Alanyltyrosine

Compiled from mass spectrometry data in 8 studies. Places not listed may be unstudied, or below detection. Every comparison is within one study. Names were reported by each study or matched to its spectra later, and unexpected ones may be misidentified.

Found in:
larva (Danio rerio) — 1 study
jejunum lumen (Homo sapiens) — 1 study
HOG cells (Homo sapiens) — 1 study
intestinal lumen (Homo sapiens) — 1 study
stool (Homo sapiens) — 1 study
neutrophils (Homo sapiens) — 1 study
liver (Mus musculus) — 1 study
heart (Mus musculus) — 1 study
kidney (Mus musculus) — 1 study
spleen (Mus musculus) — 1 study
gonad (Palaemon serratus) — 1 study
hepatopancreas (Palaemon serratus) — 1 study

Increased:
human HOG oligodendroglioma cells expressing IDH1 R132H vs human HOG oligodendroglioma cells expressing empty vector | IDH1 R132H vs empty vector, both with DMSO | 2.1-fold (n=8)
kidney of adult mice | cecal ligation and puncture sepsis (24 h) vs sham, both given 12C-serine | 2.3-fold (n=4)

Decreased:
gonads of adult male Palaemon serratus prawns vs gonads of adult female Palaemon serratus prawns | male vs female gonads | 41-fold (n=10)
whole 7-day-old zebrafish larvae | ndufs2-/- vs wild type | 12-fold (n=3)
neutrophils isolated from human blood | severe vs mild COVID-19 | 3.5-fold (n=26)